Title: LYZF4 Lysozyme in Cavia porcellus

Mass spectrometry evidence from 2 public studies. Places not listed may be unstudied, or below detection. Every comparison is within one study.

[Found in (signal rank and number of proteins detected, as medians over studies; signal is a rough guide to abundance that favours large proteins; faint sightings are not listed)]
choroid [rank 2200 of 6700 (1 study)]
sclera [rank 3300 of 6100 (1 study)]

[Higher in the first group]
aortic constriction plus isoproterenol heart failure vs sham control — left ventricle free wall of guinea pig hearts — 1.5-fold (n=4)